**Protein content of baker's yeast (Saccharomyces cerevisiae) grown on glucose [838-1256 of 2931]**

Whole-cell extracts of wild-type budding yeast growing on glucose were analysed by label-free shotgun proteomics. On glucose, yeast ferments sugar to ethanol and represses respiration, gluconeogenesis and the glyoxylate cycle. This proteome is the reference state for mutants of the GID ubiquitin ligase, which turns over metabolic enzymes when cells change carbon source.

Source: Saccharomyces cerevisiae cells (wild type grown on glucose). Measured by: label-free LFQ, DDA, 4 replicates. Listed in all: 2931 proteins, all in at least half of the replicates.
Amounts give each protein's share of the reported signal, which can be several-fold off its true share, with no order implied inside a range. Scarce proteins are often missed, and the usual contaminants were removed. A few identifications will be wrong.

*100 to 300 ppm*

| symbol | description |
| --- | --- |
| ABP140 | tRNA(Thr) (cytosine(32)-N(3))-methyltransferase |
| ADE8 | Phosphoribosylglycinamide formyltransferase |
| AMD1 | AMP deaminase |
| ARC18 | Actin-related protein 2/3 complex subunit 3 |
| ARC19 | Actin-related protein 2/3 complex subunit 4 |
| CAP1 | F-actin-capping protein subunit alpha |
| CSE1 | Importin alpha re-exporter |
| DEF1 | RNA polymerase II degradation factor 1 |
| ECM14 | Inactive metallocarboxypeptidase ECM14 |
| ENP1 | Essential nuclear protein 1 |
| ETT1 | Enhancer of translation termination 1 |
| GOR1 | Glyoxylate reductase 1 |
| KTR3 | Probable mannosyltransferase KTR3 |
| LHS1 | Heat shock protein 70 homolog LHS1 |
| MXR1 | Peptide methionine sulfoxide reductase |
| NFS1 | Cysteine desulfurase, mitochondrial |
| NHP2 | H/ACA ribonucleoprotein complex subunit NHP2 |
| PMR1 | Calcium-transporting ATPase 1 |
| POL5 | rDNA transcriptional regulator POL5 |
| POM152 | Nucleoporin POM152 |
| PRM15 | Phosphoribomutase |
| PWP1 | Periodic tryptophan protein 1 |
| RBG2 | Ribosome-interacting GTPase 2 |
| RPB5 | DNA-directed RNA polymerases I, II, and III subunit RPABC1 |
| RTG2 | Retrograde regulation protein 2 |
| SCW4 | Probable family 17 glucosidase SCW4 |
| SDS22 | Protein phosphatase 1 regulatory subunit SDS22 |
| SEC16 | COPII coat assembly protein SEC16 |
| SEY1 | Protein SEY1 |
| SKP1 | Suppressor of kinetochore protein 1 |
| SNF1 | Carbon catabolite-derepressing protein kinase |
| SNF4 | 5'-AMP-activated protein kinase subunit gamma |
| SRP54 | Signal recognition particle subunit SRP54 |
| SST2 | Protein SST2 |
| VPS21 | Vacuolar protein sorting-associated protein 21 |
| YFR006W | Uncharacterized peptidase YFR006W |
| YGL242C | Ankyrin repeat-containing protein YGL242C |
| ZRC1 | Vacuolar zinc transporter ZRC1 |

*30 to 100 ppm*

| gene | protein name |
| --- | --- |
| ACB1 | Acyl-CoA-binding protein |
| ACH1 | Acetyl-CoA hydrolase |
| ADH5 | Alcohol dehydrogenase 5 |
| ADP1 | Probable ATP-dependent permease |
| AIM17 | Probable oxidoreductase AIM17 |
| AIM2 | Protein AIM2 |
| AIM6 | Altered inheritance of mitochondria protein 6 |
| AIM7 | Protein AIM7 |
| AKR1 | Palmitoyltransferase AKR1 |
| ALG9 | Alpha-1,2-mannosyltransferase ALG9 |
| ALT1 | Alanine aminotransferase, mitochondrial |
| APL4 | AP-1 complex subunit gamma-1 |
| APL5 | AP-3 complex subunit delta |
| APL6 | AP-3 complex subunit beta |
| ARD1 | N-terminal acetyltransferase A complex catalytic subunit ARD1 |
| ASF1 | Histone chaperone ASF1 |
| BCH1 | Protein BCH1 |
| BEM2 | GTPase-activating protein BEM2/IPL2 |
| BGL2 | Glucan 1,3-beta-glucosidase |
| BLM10 | Proteasome activator BLM10 |
| BNA3 | Probable kynurenine--oxoglutarate transaminase BNA3 |
| BNA5 | Kynureninase |
| BNA6 | Nicotinate-nucleotide pyrophosphorylase [carboxylating] |
| BPL1 | Biotin--protein ligase |
| BRE5 | UBP3-associated protein BRE5 |
| BRO1 | Vacuolar-sorting protein BRO1 |
| BRX1 | Ribosome biogenesis protein BRX1 |
| CAB2 | Phosphopantothenate--cysteine ligase CAB2 |
| CAB4 | Phosphopantetheine adenylyltransferase |
| CAF16 | CCR4-associated factor 16 |
| CAF20 | Cap-associated protein CAF20 |
| CAF40 | Protein CAF40 |
| CAJ1 | Protein CAJ1 |
| CAP2 | F-actin-capping protein subunit beta |
| CCA1 | CCA tRNA nucleotidyltransferase, mitochondrial |
| CCR4 | CCR4-Not complex 3'-5'-exoribonuclease subunit Ccr4 |
| CDC11 | Cell division control protein 11 |
| CDC21 | Thymidylate synthase |
| CDC28 | Cyclin-dependent kinase 1 |
| CDC42 | Cell division control protein 42 |
| CDC53 | Cell division control protein 53 |
| CDC55 | Protein phosphatase PP2A regulatory subunit B |
| CDC73 | Cell division control protein 73 |
| CEX1 | Cytoplasmic export protein 1 |
| CHA1 | Catabolic L-serine/threonine dehydratase |
| CHS5 | Chitin biosynthesis protein CHS5 |
| CIC1 | Proteasome-interacting protein CIC1 |
| CIR1 | Probable electron transfer flavoprotein subunit beta |
| CKB1 | Casein kinase II subunit beta |
| CKI1 | Choline kinase |
| CMD1 | Calmodulin |
| CMP2 | Serine/threonine-protein phosphatase 2B catalytic subunit A2 |
| COQ5 | 2-methoxy-6-polyprenyl-1,4-benzoquinol methylase, mitochondrial |
| COX4 | Cytochrome c oxidase subunit 4, mitochondrial |
| CPR7 | Peptidyl-prolyl cis-trans isomerase CYP7 |
| CTP1 | Tricarboxylate transport protein |
| CWH43 | Protein CWH43 |
| CYC8 | General transcriptional corepressor CYC8 |
| CYM1 | Presequence protease, mitochondrial |
| DBP9 | ATP-dependent RNA helicase DBP9 |
| DCP2 | m7GpppN-mRNA hydrolase |
| DDP1 | Diphosphoinositol polyphosphate phosphohydrolase DDP1 |
| DIC1 | Mitochondrial dicarboxylate transporter |
| DIM1 | Dimethyladenosine transferase |
| DIS3 | Exosome complex exonuclease DIS3 |
| DLD1 | D-lactate dehydrogenase [cytochrome] 1, mitochondrial |
| DLD2 | D-2-hydroxyglutarate--pyruvate transhydrogenase DLD2 |
| DOA1 | Protein DOA1 |
| DOP1 | Protein DOP1 |
| DOT5 | Peroxiredoxin DOT5 |
| DSE4 | Glucan endo-1,3-beta-D-glucosidase 1 |
| DSK2 | Ubiquitin domain-containing protein DSK2 |
| DST1 | Transcription elongation factor S-II |
| DUS3 | tRNA-dihydrouridine(47) synthase [NAD(P)(+)] |
| DUT1 | Deoxyuridine 5'-triphosphate nucleotidohydrolase |
| ECM16 | Probable ATP-dependent RNA helicase DHR1 |
| ELO2 | Fatty acid elongase 2 |
| ELP2 | Elongator complex protein 2 |
| ELP3 | Elongator complex protein 3 |
| EMC2 | ER membrane protein complex subunit 2 |
| EMG1 | Ribosomal RNA small subunit methyltransferase NEP1 |
| EMP24 | Endosomal protein P24B |
| EMP70 | Transmembrane 9 superfamily member 1 |
| ENA1/ENA2/ENA5 | Sodium/potassium exporting P-type ATPase 1 |
| END3 | Actin cytoskeleton-regulatory complex protein END3 |
| ENT3 | Epsin-3 |
| EPS1 | ER-retained PMA1-suppressing protein 1 |
| ERG12 | Mevalonate kinase |
| ERG25 | C-4 methylsterol oxidase ERG25 |
| ERG3 | Delta(7)-sterol 5(6)-desaturase ERG3 |
| ERG4 | Delta(24(24(1)))-sterol reductase ERG4 |
| ERG5 | C-22 sterol desaturase ERG5 |
| ERO1 | Endoplasmic oxidoreductin-1 |
| ERV29 | ER-derived vesicles protein ERV29 |
| ERV46 | ER-derived vesicles protein ERV46 |
| ESS1 | Peptidyl-prolyl cis-trans isomerase ESS1 |
| EUG1 | Protein disulfide-isomerase EUG1 |
| FAT1 | Very long-chain fatty acid transport protein |
| FES1 | Hsp70 nucleotide exchange factor FES1 |
| FET5 | Iron transport multicopper oxidase FET5 |
| FMP41 | Oxaloacetate tautomerase FMP41, mitochondrial |
| FMP52 | Protein FMP52, mitochondrial |
| FPR4 | FK506-binding protein 4 |
| FRA1 | Putative Xaa-Pro aminopeptidase FRA1 |
| FTR1 | Plasma membrane iron permease |
| GAD1 | Glutamate decarboxylase |
| GAR1 | H/ACA ribonucleoprotein complex subunit GAR1 |
| GAS5 | 1,3-beta-glucanosyltransferase GAS5 |
| GBP2 | Serine/arginine (SR)-type shuttling mRNA binding protein GBP2 |
| GCD1 | Translation initiation factor eIF2B subunit gamma |
| GCD7 | Translation initiation factor eIF2B subunit beta |
| GCY1 | Glycerol 2-dehydrogenase (NADP(+)) |
| GEA2 | ARF guanine-nucleotide exchange factor 2 |
| GIM3 | Prefoldin subunit 4 |
| GIM5 | Prefoldin subunit 5 |
| GLO1 | Glyoxalase I |
| GLO2 | Hydroxyacylglutathione hydrolase, cytoplasmic isozyme |
| GLO3 | ADP-ribosylation factor GTPase-activating protein GLO3 |
| GPB2 | Guanine nucleotide-binding protein subunit beta 2 |
| GPH1 | Glycogen phosphorylase |
| GPT2 | Glycerol-3-phosphate O-acyltransferase 2 |
| GRH1 | GRASP65 homolog protein 1 |
| GRX3 | Monothiol glutaredoxin-3 |
| GRX5 | Monothiol glutaredoxin-5, mitochondrial |
| GTT1 | Glutathione S-transferase 1 |
| GUT2 | Glycerol-3-phosphate dehydrogenase, mitochondrial |
| HBN1 | Putative nitroreductase HBN1 |
| HBS1 | Elongation factor 1 alpha-like protein |
| HEK2 | Heterogeneous nuclear rnp K-like protein 2 |
| HEM12 | Uroporphyrinogen decarboxylase |
| HEM13 | Oxygen-dependent coproporphyrinogen-III oxidase |
| HEM3 | Porphobilinogen deaminase |
| HFD1 | Fatty aldehyde dehydrogenase HFD1 |
| HGH1 | Protein HGH1 |
| HHO1 | Histone H1 |
| HIS6 | 1-(5-phosphoribosyl)-5-[(5-phosphoribosylamino)methylideneamino] imidazole-4-carboxamide isomerase |
| HMG1 | 3-hydroxy-3-methylglutaryl-coenzyme A reductase 1 |
| HMO1 | High mobility group protein 1 |
| HMT1 | Protein arginine N-methyltransferase 1 |
| HOC1 | Putative glycosyltransferase HOC1 |
| HRP1 | Nuclear polyadenylated RNA-binding protein 4 |
| HRR25 | Casein kinase I homolog HRR25 |
| IAH1 | Isoamyl acetate-hydrolyzing esterase |
| IDS2 | IME2-dependent-signaling protein |
| IFA38 | Very-long-chain 3-oxoacyl-CoA reductase |
| INP53 | Polyphosphatidylinositol phosphatase INP53 |
| IRC24 | Benzil reductase ((S)-benzoin forming) IRC24 |
| IVY1 | Protein IVY1 |
| KAP104 | Importin subunit beta-2 |
| KEL1 | Kelch repeat-containing protein 1 |
| KEL3 | Kelch repeat-containing protein 3 |
| KGD2 | Dihydrolipoyllysine-residue succinyltransferase component of 2-oxoglutarate dehydrogenase complex, mitochondrial |
| KRE6 | Beta-glucan synthesis-associated protein KRE6 |
| KRI1 | Protein KRI1 |
| KRR1 | KRR1 small subunit processome component |
| LEU9 | 2-isopropylmalate synthase 2, mitochondrial |
| LTP1 | Low molecular weight phosphotyrosine protein phosphatase |
| MAK11 | Protein MAK11 |
| MAK21 | Ribosome biogenesis protein MAK21 |
| MAK5 | ATP-dependent RNA helicase MAK5 |
| MAS2 | Mitochondrial-processing peptidase subunit alpha |
| MCA1 | Metacaspase-1 |
| MDH2 | Malate dehydrogenase, cytoplasmic |
| MDJ1 | DnaJ homolog 1, mitochondrial |
| MDM20 | N-terminal acetyltransferase B complex subunit MDM20 |
| MDM38 | Mitochondrial distribution and morphology protein 38 |
| MDY2 | Ubiquitin-like protein MDY2 |
| MEF1 | Elongation factor G, mitochondrial |
| MET7 | Folylpolyglutamate synthase |
| MEU1 | S-methyl-5'-thioadenosine phosphorylase |
| MEX67 | mRNA export factor MEX67 |
| MGE1 | GrpE protein homolog, mitochondrial |
| MHP1 | MAP-homologous protein 1 |
| MIC60 | MICOS complex subunit MIC60 |
| MKT1 | Post-transcriptional regulator MKT1 |
| MLP1 | Protein MLP1 |
| MMS2 | Ubiquitin-conjugating enzyme variant MMS2 |
| MNN10 | Probable alpha-1,6-mannosyltransferase MNN10 |
| MNN11 | Probable alpha-1,6-mannosyltransferase MNN11 |
| MNN2 | Alpha-1,2-mannosyltransferase MNN2 |
| MNN5 | Alpha-1,2-mannosyltransferase MNN5 |
| MNN9 | Mannan polymerase complexes subunit MNN9 |
| MON2 | Protein MON2 |
| MRD1 | Multiple RNA-binding domain-containing protein 1 |
| MRH1 | Protein MRH1 |
| MRPL19 | Large ribosomal subunit protein uL11m |
| MSN5 | Protein MSN5 |
| MSS116 | ATP-dependent RNA helicase MSS116, mitochondrial |
| MSS51 | Protein MSS51, mitochondrial |
| MTD1 | Methylenetetrahydrofolate dehydrogenase [NAD(+)] |
| NAB6 | RNA-binding protein NAB6 |
| NAM7 | ATP-dependent helicase NAM7 |
| NAN1 | NET1-associated nuclear protein 1 |
| NCE103 | Carbonic anhydrase |
| NCR1 | NPC intracellular sterol transporter 1-related protein 1 |
| NFU1 | NifU-like protein, mitochondrial |
| NIC96 | Nucleoporin NIC96 |
| NIP7 | 60S ribosome subunit biogenesis protein NIP7 |
| NOC2 | Nucleolar complex protein 2 |
| NOP12 | Nucleolar protein 12 |
| NOP13 | Nucleolar protein 13 |
| NOP14 | Nucleolar complex protein 14 |
| NOP58 | Nucleolar protein 58 |
| NOT3 | General negative regulator of transcription subunit 3 |
| NPA3 | GPN-loop GTPase 1 |
| NPC2 | Phosphatidylglycerol/phosphatidylinositol transfer protein |
| NSA1 | Ribosome biogenesis protein NSA1 |
| NSA2 | Ribosome biogenesis protein NSA2 |
| NTE1 | Lysophospholipase NTE1 |
| NUP116 | Nucleoporin NUP116/NSP116 |
| NUP120 | Nucleoporin NUP120 |
| NUP145 | Nucleoporin NUP145 |
| NUP157 | Nucleoporin NUP157 |
| NUP159 | Nucleoporin NUP159 |
| NUP188 | Nucleoporin NUP188 |
| NUP192 | Nucleoporin NUP192 |
| NUP57 | Nucleoporin NUP57 |
| NUP82 | Nucleoporin NUP82 |
| ODC2 | Mitochondrial 2-oxodicarboxylate carrier 2 |
| OPI3 | Phosphatidyl-N-methylethanolamine N-methyltransferase |
| OSH2 | Oxysterol-binding protein homolog 2 |
| OSH6 | Oxysterol-binding protein homolog 6 |
| OSH7 | Oxysterol-binding protein homolog 7 |
| OSM1 | Fumarate reductase 2 |
| OST3 | Dolichyl-diphosphooligosaccharide--protein glycosyltransferase subunit 3 |
| PAN1 | Actin cytoskeleton-regulatory complex protein PAN1 |
| PAT1 | Deadenylation-dependent mRNA-decapping factor PAT1 |
| PBI2 | Protease B inhibitor 1 |
| PBP1 | PAB1-binding protein 1 |
| PEX11 | Peroxisomal membrane protein PMP27 |
| PHO8 | Repressible alkaline phosphatase |
| PHO85 | Cyclin-dependent protein kinase PHO85 |
| PHO86 | Inorganic phosphate transporter PHO86 |
| PIS1 | CDP-diacylglycerol--inositol 3-phosphatidyltransferase |
| PNO1 | Pre-rRNA-processing protein PNO1 |
| PNP1 | Purine nucleoside phosphorylase |
| PRB1 | Cerevisin |
| PRE4 | Proteasome subunit beta type-7 |
| PRI1 | DNA primase small subunit |
| PRS4 | Ribose-phosphate pyrophosphokinase 4 |
| PRX1 | Peroxiredoxin PRX1, mitochondrial |
| PTC3 | Protein phosphatase 2C homolog 3 |
| PUF4 | Pumilio homology domain family member 4 |
| PUF6 | Pumilio homology domain family member 6 |
| PUP1 | Proteasome subunit beta type-2 |
| PUS7 | Multisubstrate pseudouridine synthase 7 |
| QCR7 | Cytochrome b-c1 complex subunit 7, mitochondrial |
| RAT1 | 5'-3' exoribonuclease 2 |
| RCF2 | Respiratory supercomplex factor 2, mitochondrial |
| RCK2 | Serine/threonine-protein kinase RCK2 |
| RDL2 | Thiosulfate sulfurtransferase RDL2, mitochondrial |
| RER1 | Protein RER1 |
| RET3 | Coatomer subunit zeta |
| RFS1 | Protein RFS1 |
| RHO3 | GTP-binding protein RHO3 |
| RIA1 | Ribosome assembly protein 1 |
| RIM1 | Single-stranded DNA-binding protein RIM1, mitochondrial |
| RIO2 | Serine/threonine-protein kinase RIO2 |
| RIP1 | Cytochrome b-c1 complex subunit Rieske, mitochondrial |
| RIX1 | Pre-rRNA-processing protein RIX1 |
| RIX7 | Ribosome biogenesis ATPase RIX7 |
| RKR1 | E3 ubiquitin-protein ligase listerin |
| RLP24 | Ribosome biogenesis protein RLP24 |
| ROT2 | Glucosidase 2 subunit alpha |
| RPA49 | DNA-directed RNA polymerase I subunit RPA49 |
| RPB8 | DNA-directed RNA polymerases I, II, and III subunit RPABC3 |
| RPF2 | Ribosome biogenesis protein RPF2 |
| RPL14B | Large ribosomal subunit protein eL14B |
| RPL24B | Large ribosomal subunit protein eL24B |
| RPL31B | Large ribosomal subunit protein eL31B |
| RPL36B | Large ribosomal subunit protein eL36B |
| RPL37A | Large ribosomal subunit protein eL37A |
| RPL9B | Large ribosomal subunit protein uL6B |
| RPS10A | Small ribosomal subunit protein eS10A |
| RQC2 | Ribosome quality control complex subunit 2 |
| RRP1 | Ribosomal RNA-processing protein 1 |
| RRP3 | ATP-dependent rRNA helicase RRP3 |
| RRP8 | 25S rRNA (adenine(645)-N(1))-methyltransferase |
| RSC4 | Chromatin structure-remodeling complex subunit RSC4 |
| RSC8 | Chromatin structure-remodeling complex protein RSC8 |
| RTS1 | Serine/threonine-protein phosphatase 2A 56 kDa regulatory subunit delta isoform |
| SAP155 | SIT4-associating protein SAP155 |
| SCS7 | Ceramide very long chain fatty acid hydroxylase SCS7 |
| SDA1 | Protein SDA1 |
| SDH1 | Succinate dehydrogenase [ubiquinone] flavoprotein subunit, mitochondrial |
| SDS23 | Protein SDS23 |
| SDT1 | Suppressor of disruption of TFIIS |
| SEC62 | Translocation protein SEC62 |
| SEC65 | Signal recognition particle subunit SEC65 |
| SER33 | D-3-phosphoglycerate dehydrogenase 2 |
| SFH5 | Phosphatidylinositol transfer protein SFH5 |
| SHP1 | UBX domain-containing protein 1 |
| SHS1 | Seventh homolog of septin 1 |
| SIN3 | Transcriptional regulatory protein SIN3 |
| SKI2 | Antiviral helicase SKI2 |
| SKI3 | Superkiller protein 3 |
| SLA1 | Actin cytoskeleton-regulatory complex protein SLA1 |
| SLH1 | RQC trigger complex helicase SLH1 |
| SPA2 | Protein SPA2 |
| SPE1 | Ornithine decarboxylase |
| SPN1 | Transcription factor SPN1 |
| SQT1 | Ribosome assembly protein SQT1 |
| SRM1 | Guanine nucleotide exchange factor SRM1 |
| SRP101 | Signal recognition particle receptor subunit alpha homolog |
| SRP21 | Signal recognition particle subunit SRP21 |
| SSE2 | Heat shock protein homolog SSE2 |
| SSM4 | ERAD-associated E3 ubiquitin-protein ligase DOA10 |
| SSO2 | Protein SSO2 |
| STE20 | Serine/threonine-protein kinase STE20 |
| STH1 | Nuclear protein STH1/NPS1 |
| SUR2 | Sphingolipid C4-hydroxylase SUR2 |
| SVL3 | Styryl dye vacuolar localization protein 3 |
| SWH1 | Oxysterol-binding protein homolog 1 |
| SWP1 | Dolichyl-diphosphooligosaccharide--protein glycosyltransferase subunit SWP1 |
| TAF14 | Transcription initiation factor TFIID subunit 14 |
| TAN1 | tRNA acetyltransferase TAN1 |
| TCB2 | Tricalbin-2 |
| TDA10 | Probable ATP-dependent kinase TDA10 |
| TDA3 | Putative oxidoreductase TDA3 |
| TIM23 | Mitochondrial import inner membrane translocase subunit TIM23 |
| TIM44 | Mitochondrial import inner membrane translocase subunit TIM44 |
| TKL2 | Transketolase 2 |
| TMA20 | Translation machinery-associated protein 20 |
| TMA22 | Translation machinery-associated protein 22 |
| TMT1 | Trans-aconitate 3-methyltransferase |
| TOM20 | Mitochondrial import receptor subunit TOM20 |
| TOM22 | Mitochondrial import receptor subunit TOM22 |
| TOP2 | DNA topoisomerase 2 |
| TOS1 | Probable circularly permuted 1,3-beta-glucanase TOS1 |
| TRA1 | SAGA complex/NuA4 acetyltransferase complex subunit TRA1 |
| TRM5 | tRNA (guanine(37)-N(1))-methyltransferase |
| TRP4 | Anthranilate phosphoribosyltransferase |
| TSR1 | Ribosome biogenesis protein TSR1 |
| TUB3 | Tubulin alpha-3 chain |
| TWF1 | Twinfilin-1 |
| TYW1 | S-adenosyl-L-methionine-dependent tRNA 4-demethylwyosine synthase |
| UBC13 | Ubiquitin-conjugating enzyme E2 13 |
| UBP1 | Ubiquitin carboxyl-terminal hydrolase 1 |
| UBP15 | Ubiquitin carboxyl-terminal hydrolase 15 |
| UBP2 | Ubiquitin carboxyl-terminal hydrolase 2 |
| UBP3 | Ubiquitin carboxyl-terminal hydrolase 3 |
| UBR1 | E3 ubiquitin-protein ligase UBR1 |
| UBX4 | UBX domain-containing protein 4 |
| UFD4 | Ubiquitin fusion degradation protein 4 |
| URA8 | CTP synthase 2 |
| URB1 | Nucleolar pre-ribosomal-associated protein 1 |
| USO1 | Intracellular protein transport protein USO1 |
| UTP20 | U3 small nucleolar RNA-associated protein 20 |
| VIP1 | Inositol hexakisphosphate and diphosphoinositol-pentakisphosphate kinase |
| VMA7 | V-type proton ATPase subunit F |
| VPS33 | Vacuolar protein sorting-associated protein 33 |
| VPS74 | Vacuolar protein sorting-associated protein 74 |
| XPT1 | Xanthine phosphoribosyltransferase 1 |
| YBR056W | Uncharacterized glycosyl hydrolase YBR056W |
| YCK1 | Casein kinase I homolog 1 |
| YCK2 | Casein kinase I homolog 2 |
| YCR051W | Ankyrin repeat-containing protein YCR051W |
| YCR090C | UPF0587 protein YCR090C |
| YET1 | Endoplasmic reticulum transmembrane protein 1 |
| YGL039W | Putative uncharacterized oxidoreductase YGL039W |
| YGR130C | Uncharacterized protein YGR130C |
| YGR210C | Uncharacterized GTP-binding protein YGR210C |
| YGR266W | Uncharacterized protein YGR266W |
| YHI9 | Uncharacterized isomerase YHI9 |
| YLR118C | Acyl-protein thioesterase 1 |
| YLR126C | Putative glutamine amidotransferase YLR126C |
| YLR225C | Uncharacterized SVF1-like protein YLR225C |
| YLR257W | Uncharacterized protein YLR257W |
| YME1 | Mitochondrial inner membrane i-AAA protease supercomplex subunit YME1 |
| YML079W | Uncharacterized protein YML079W |
| YML131W | Uncharacterized membrane protein YML131W |
| YMR130W | Uncharacterized protein YMR130W |
| YMR178W | Uncharacterized protein YMR178W |
| YOR283W | Broad-specificity phosphatase YOR283W |
| YPK1 | Serine/threonine-protein kinase YPK1 |
| YPR127W | Putative pyridoxal reductase |
| YPT52 | GTP-binding protein YPT52 |
| YSA1 | ADP-ribose pyrophosphatase |
| YTA12 | Mitochondrial inner membrane m-AAA protease component YTA12 |
| YTM1 | Ribosome biogenesis protein YTM1 |
| YUH1 | Ubiquitin carboxyl-terminal hydrolase YUH1 |